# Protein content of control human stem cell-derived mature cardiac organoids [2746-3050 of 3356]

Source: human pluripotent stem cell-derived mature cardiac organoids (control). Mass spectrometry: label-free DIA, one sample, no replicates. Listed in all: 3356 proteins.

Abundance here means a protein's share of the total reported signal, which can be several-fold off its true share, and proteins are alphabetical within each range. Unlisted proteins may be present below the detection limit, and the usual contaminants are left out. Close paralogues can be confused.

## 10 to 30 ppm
  ABCB10 ATP-binding cassette sub-family B member 10, mitochondrial
  ABCF3 ATP-binding cassette sub-family F member 3
  ACBD3 Golgi resident protein GCP60
  ACOX1 Peroxisomal acyl-coenzyme A oxidase 1
  ACTN3 Alpha-actinin-3
  AGO2 Protein argonaute-2
  ALG5 Dolichyl-phosphate beta-glucosyltransferase
  APOBEC3C DNA dC->dU-editing enzyme APOBEC-3C
  ARFGEF2 Brefeldin A-inhibited guanine nucleotide-exchange protein 2
  ARFIP1 Arfaptin-1
  ARG1 Arginase-1
  ARHGEF2 Rho guanine nucleotide exchange factor 2
  ARHGEF7 Rho guanine nucleotide exchange factor 7
  ARMC8 Armadillo repeat-containing protein 8
  ARPC1B Actin-related protein 2/3 complex subunit 1B
  ARSB Arylsulfatase B
  ASH2L Set1/Ash2 histone methyltransferase complex subunit ASH2
  ATE1 Arginyl-tRNA--protein transferase 1
  ATG3 Ubiquitin-like-conjugating enzyme ATG3
  ATG9A Autophagy-related protein 9A
  ATP1A2 Sodium/potassium-transporting ATPase subunit alpha-2
  ATP6V0A2 V-type proton ATPase 116 kDa subunit a 2
  ATP6V1H V-type proton ATPase subunit H
  ATXN2 Ataxin-2
  B4GAT1 Beta-1,4-glucuronyltransferase 1
  BPNT2 Golgi-resident adenosine 3',5'-bisphosphate 3'-phosphatase
  BRD4 Bromodomain-containing protein 4
  BRI3BP BRI3-binding protein
  C4A Complement C4-A
  CAND2 Cullin-associated NEDD8-dissociated protein 2
  CARM1 Histone-arginine methyltransferase CARM1
  CARS2 Probable cysteine--tRNA ligase, mitochondrial
  CASK Peripheral plasma membrane protein CASK
  CCDC127 Coiled-coil domain-containing protein 127
  CCDC6 Coiled-coil domain-containing protein 6
  CD99 CD99 antigen
  CDIPT CDP-diacylglycerol--inositol 3-phosphatidyltransferase
  CEFIP Cardiac-enriched FHL2-interacting protein
  CEND1 Cell cycle exit and neuronal differentiation protein 1
  CERS6 Ceramide synthase 6
  CHD7 Chromodomain-helicase-DNA-binding protein 7
  CHPF Chondroitin sulfate synthase 2
  CLCN6 H(+)/Cl(-) exchange transporter 6
  CLEC3B Tetranectin
  CSNK1E Casein kinase I isoform epsilon
  CTSL Procathepsin L
  DDX27 Probable ATP-dependent RNA helicase DDX27
  DDX47 Probable ATP-dependent RNA helicase DDX47
  DHX36 ATP-dependent DNA/RNA helicase DHX36
  DIS3 Exosome complex exonuclease RRP44
  DKK3 Dickkopf-related protein 3
  DLG1 Disks large homolog 1
  DNAJB5 DnaJ homolog subfamily B member 5
  DPP3 Dipeptidyl peptidase 3
  DPY30 Protein dpy-30 homolog
  DPYSL4 Dihydropyrimidinase-related protein 4
  DST Dystonin
  EDIL3 EGF-like repeat and discoidin I-like domain-containing protein 3
  EFL1 Elongation factor-like GTPase 1
  EIF2B1 Translation initiation factor eIF2B subunit alpha
  EIF4G3 Eukaryotic translation initiation factor 4 gamma 3
  ELAC2 Zinc phosphodiesterase ELAC protein 2
  ELP1 Elongator complex protein 1
  ENAH Protein enabled homolog
  ENDOD1 Endonuclease domain-containing 1 protein
  EPHA2 Ephrin type-A receptor 2
  EPS15 Epidermal growth factor receptor substrate 15
  ERCC2 General transcription and DNA repair factor IIH helicase subunit XPD
  EXOC3 Exocyst complex component 3
  EXOSC4 Exosome complex component RRP41
  EXOSC5 Exosome complex component RRP46
  EXOSC8 Exosome complex component RRP43
  FBN1 Fibrillin-1
  FDX1 Adrenodoxin, mitochondrial
  FHL3 Four and a half LIM domains protein 3
  FLAD1 FAD synthase
  FNDC3A Fibronectin type-III domain-containing protein 3A
  FNTA Protein farnesyltransferase/geranylgeranyltransferase type-1 subunit alpha
  FOXK1 Forkhead box protein K1
  FTSJ3 pre-rRNA 2'-O-ribose RNA methyltransferase FTSJ3
  FUCA1 Tissue alpha-L-fucosidase
  GALM Galactose mutarotase
  GAS6 Growth arrest-specific protein 6
  GFUS GDP-L-fucose synthase
  GGCT Gamma-glutamylcyclotransferase
  GGCX Vitamin K-dependent gamma-carboxylase
  GNA13 Guanine nucleotide-binding protein subunit alpha-13
  GNB4 Guanine nucleotide-binding protein subunit beta-4
  GOLPH3 Golgi phosphoprotein 3
  GOSR2 Golgi SNAP receptor complex member 2
  GPC6 Glypican-6
  GSDMA Gasdermin-A
  GTF2F1 General transcription factor IIF subunit 1
  GTF3C1 General transcription factor 3C polypeptide 1
  GTF3C4 General transcription factor 3C polypeptide 4
  HAX1 HCLS1-associated protein X-1
  HDAC1 Histone deacetylase 1
  HEATR1 HEAT repeat-containing protein 1
  HMGCS1 Hydroxymethylglutaryl-CoA synthase, cytoplasmic
  HPRT1 Hypoxanthine-guanine phosphoribosyltransferase
  HSPBP1 Hsp70-binding protein 1
  HTT Huntingtin
  HYPK Huntingtin-interacting protein K
  IAH1 Isoamyl acetate-hydrolyzing esterase 1 homolog
  IFT27 Intraflagellar transport protein 27 homolog
  ILKAP Integrin-linked kinase-associated serine/threonine phosphatase 2C
  IRGQ Immunity-related GTPase family Q protein
  ITGA1 Integrin alpha-1
  KDM3B Lysine-specific demethylase 3B
  KIDINS220 Kinase D-interacting substrate of 220 kDa
  LANCL2 LanC-like protein 2
  LARP4B La-related protein 4B
  LEFTY2 Left-right determination factor 2
  LPCAT1 Lysophosphatidylcholine acyltransferase 1
  LRRFIP2 Leucine-rich repeat flightless-interacting protein 2
  LSM12 Protein LSM12
  LSM14B Protein LSM14 homolog B
  MAN2B1 Lysosomal alpha-mannosidase
  MCU Calcium uniporter protein, mitochondrial
  MFSD10 Major facilitator superfamily domain-containing protein 10
  MGAT5 Alpha-1,6-mannosylglycoprotein 6-beta-N-acetylglucosaminyltransferase A
  MGME1 Mitochondrial genome maintenance exonuclease 1
  MICAL3 [F-actin]-monooxygenase MICAL3
  MMP14 Matrix metalloproteinase-14
  MOB1B/MOB1A MOB kinase activator 1B
  MRC2 C-type mannose receptor 2
  MRPL35 Large ribosomal subunit protein bL35m
  MRPS21 Small ribosomal subunit protein bS21m
  MSI1 RNA-binding protein Musashi homolog 1
  MTAP S-methyl-5'-thioadenosine phosphorylase
  MYO6 Unconventional myosin-VI
  NARS2 Asparaginyl-tRNA synthetase
  NBAS NBAS subunit of NRZ tethering complex
  NCAPG Condensin complex subunit 3
  NCKIPSD NCK-interacting protein with SH3 domain
  NDUFAF1 Complex I intermediate-associated protein 30, mitochondrial
  NGLY1 Peptide-N(4)-(N-acetyl-beta-glucosaminyl)asparagine amidase
  NIBAN2 Protein Niban 2
  NIFK MKI67 FHA domain-interacting nucleolar phosphoprotein
  NMD3 60S ribosomal export protein NMD3
  NOL9 Polynucleotide 5'-hydroxyl-kinase NOL9
  NOP9 Nucleolar protein 9
  NUP107 Nuclear pore complex protein Nup107
  NUP214 Nuclear pore complex protein Nup214
  NUP43 Nucleoporin Nup43
  NUP54 Nucleoporin p54
  NUP85 Nuclear pore complex protein Nup85
  ODR4 Protein odr-4 homolog
  OSGEP tRNA N6-adenosine threonylcarbamoyltransferase
  OSTF1 Osteoclast-stimulating factor 1
  P3H1 Prolyl 3-hydroxylase 1
  PDIA5 Protein disulfide-isomerase A5
  PES1 Pescadillo homolog
  PET100 Protein PET100 homolog, mitochondrial
  PHF5A PHD finger-like domain-containing protein 5A
  PI4K2A Phosphatidylinositol 4-kinase type 2-alpha
  PIGU GPI-anchor transamidase component PIGU
  PITPNA Phosphatidylinositol transfer protein alpha isoform
  PLCG1 1-phosphatidylinositol 4,5-bisphosphate phosphodiesterase gamma-1
  PNPLA6 Patatin-like phospholipase domain-containing protein 6
  POGLUT1 Protein O-glucosyltransferase 1
  POLG2 DNA polymerase subunit gamma-2
  POLR1C DNA-directed RNA polymerases I and III subunit RPAC1
  POLR2E DNA-directed RNA polymerases I, II, and III subunit RPABC1
  PPA1 Inorganic pyrophosphatase
  PPID Peptidyl-prolyl cis-trans isomerase D
  PPIE Peptidyl-prolyl cis-trans isomerase E
  PPP1R10 Serine/threonine-protein phosphatase 1 regulatory subunit 10
  PPP1R14C Protein phosphatase 1 regulatory subunit 14C
  PPP4R1 Serine/threonine-protein phosphatase 4 regulatory subunit 1
  PPP4R3A Serine/threonine-protein phosphatase 4 regulatory subunit 3A
  PRORP Mitochondrial ribonuclease P catalytic subunit
  PSAT1 Phosphoserine aminotransferase
  PTDSS1 Phosphatidylserine synthase 1
  PTPN11 Tyrosine-protein phosphatase non-receptor type 11
  PTPRA Receptor-type tyrosine-protein phosphatase alpha
  PUM1 Pumilio homolog 1
  PUS1 Pseudouridylate synthase 1 homolog
  PWP1 Periodic tryptophan protein 1 homolog
  PWP2 Periodic tryptophan protein 2 homolog
  PXMP2 Peroxisomal membrane protein 2
  PXN Paxillin
  Q6ZSR9 Uncharacterized protein FLJ45252
  RAB9B Ras-related protein Rab-9B
  RABGAP1 Rab GTPase-activating protein 1
  RABL6 Rab-like protein 6
  RAP1GDS1 Rap1 GTPase-GDP dissociation stimulator 1
  RBM42 RNA-binding protein 42
  REEP6 Receptor expression-enhancing protein 6
  RNF20 E3 ubiquitin-protein ligase BRE1A
  ROCK2 Rho-associated protein kinase 2
  RPA2 Replication protein A 32 kDa subunit
  RPIA Ribose-5-phosphate isomerase
  RPL7L1 Ribosomal protein uL30-like
  RRAS2 Ras-related protein R-Ras2
  RRP9 U3 small nucleolar RNA-interacting protein 2
  SART1 U4/U6.U5 tri-snRNP-associated protein 1
  SCD Stearoyl-CoA desaturase
  SCFD2 Sec1 family domain-containing protein 2
  SCN5A Sodium channel protein type 5 subunit alpha
  SCYL1 N-terminal kinase-like protein
  SDF2L1 Stromal cell-derived factor 2-like protein 1
  SEC24A Protein transport protein Sec24A
  SEC24B Protein transport protein Sec24B
  SEC24D Protein transport protein Sec24D
  SELENOH Selenoprotein H
  SEMG1 Semenogelin-1
  SENP3 Sentrin-specific protease 3
  SGCD Delta-sarcoglycan
  SIN3A Paired amphipathic helix protein Sin3a
  SMC4 Structural maintenance of chromosomes protein 4
  SNTB2 Beta-2-syntrophin
  SNW1 SNW domain-containing protein 1
  SNX12 Sorting nexin-12
  SPOCK1 Testican-1
  SPR Sepiapterin reductase
  SQLE Squalene monooxygenase
  STAG1 Cohesin subunit SA-1
  STAG2 Cohesin subunit SA-2
  STRIP2 Striatin-interacting protein 2
  STX16 Syntaxin-16
  STX18 Syntaxin-18
  STX4 Syntaxin-4
  SUMF2 Inactive C-alpha-formylglycine-generating enzyme 2
  SUPT5H Transcription elongation factor SPT5
  SYNPO2 Synaptopodin-2
  TAB1 TGF-beta-activated kinase 1 and MAP3K7-binding protein 1
  TBC1D24 TBC1 domain family member 24
  TBCE Tubulin-specific chaperone E
  TBL3 Transducin beta-like protein 3
  TCAF1 TRPM8 channel-associated factor 1
  THOC1 THO complex subunit 1
  THOP1 Thimet oligopeptidase
  TMEM106B Transmembrane protein 106B
  TMEM160 Transmembrane protein 160
  TNPO2 Transportin-2
  TPM3 Tropomyosin alpha-3 chain
  TRAPPC5 Trafficking protein particle complex subunit 5
  TRIM25 E3 ubiquitin/ISG15 ligase TRIM25
  TXNDC15 Thioredoxin domain-containing protein 15
  UBE2K Ubiquitin-conjugating enzyme E2 K
  UBE2O (E3-independent) E2 ubiquitin-conjugating enzyme
  UBE4A Ubiquitin conjugation factor E4 A
  UMPS Uridine 5'-monophosphate synthase
  UROD Uroporphyrinogen decarboxylase
  VPS11 Vacuolar protein sorting-associated protein 11 homolog
  VPS25 Vacuolar protein-sorting-associated protein 25
  VPS26B Vacuolar protein sorting-associated protein 26B
  VPS28 Vacuolar protein sorting-associated protein 28 homolog
  VPS33A Vacuolar protein sorting-associated protein 33A
  VPS36 Vacuolar protein-sorting-associated protein 36
  VPS4B Vacuolar protein sorting-associated protein 4B
  VPS51 Vacuolar protein sorting-associated protein 51 homolog
  VPS8 Vacuolar protein sorting-associated protein 8 homolog
  WARS2 Tryptophan--tRNA ligase, mitochondrial
  WLS Protein wntless homolog
  XPC DNA repair protein complementing XP-C cells
  XPO4 Exportin-4
  XRN1 5'-3' exoribonuclease 1
  YME1L1 ATP-dependent zinc metalloprotease YME1L1
  YY1 Transcriptional repressor protein YY1
  ZCCHC3 Zinc finger CCHC domain-containing protein 3
  ZMYM2 Zinc finger MYM-type protein 2
  ZNG1B/ZNG1A Zinc-regulated GTPase metalloprotein activator 1B
  ZPR1 Zinc finger protein ZPR1

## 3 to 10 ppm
  AMFR E3 ubiquitin-protein ligase AMFR
  AP1B1 AP-1 complex subunit beta-1
  CBS Cystathionine beta-synthase
  CLPTM1L Lipid scramblase CLPTM1L
  CORO7 Coronin-7
  EXOSC10 Exosome complex component 10
  GPC4 Glypican-4
  HEPH Hephaestin
  HMGCS2 Hydroxymethylglutaryl-CoA synthase, mitochondrial
  HSD17B11 Estradiol 17-beta-dehydrogenase 11
  ITGA6 Integrin alpha-6
  KLHL9/KLHL13 Kelch-like protein 9
  M6PR Cation-dependent mannose-6-phosphate receptor
  MAN2A1 Alpha-mannosidase 2
  MAPRE2 Microtubule-associated protein RP/EB family member 2
  MBNL2 Muscleblind-like protein 2
  MED24 Mediator of RNA polymerase II transcription subunit 24
  MYO9B Unconventional myosin-IXb
  NEMF Ribosome quality control complex subunit NEMF
  P3H4 Endoplasmic reticulum protein SC65
  PAK4 Serine/threonine-protein kinase PAK 4
  PEPD Xaa-Pro dipeptidase
  PPP5C Serine/threonine-protein phosphatase 5
  PRRC1 Protein PRRC1
  RFC1 Replication factor C subunit 1
  RNF207 RING finger protein 207
  SEH1L Nucleoporin SEH1
  SERINC1 Serine incorporator 1
  SLC30A7 Zinc transporter 7
  SLC7A5 Large neutral amino acids transporter small subunit 1
  SMARCA1 SWI/SNF-related matrix-associated actin-dependent regulator of chromatin subfamily A member 1
  SMPD4 Sphingomyelin phosphodiesterase 4
  STK26 Serine/threonine-protein kinase 26
  TACC2 Transforming acidic coiled-coil-containing protein 2
  TAF15 TATA-binding protein-associated factor 2N
  TMEM214 Transmembrane protein 214
  TUBGCP3 Gamma-tubulin complex component 3
  UBE4B Ubiquitin conjugation factor E4 B
  XPO5 Exportin-5
  ZC3H11A Zinc finger CCCH domain-containing protein 11A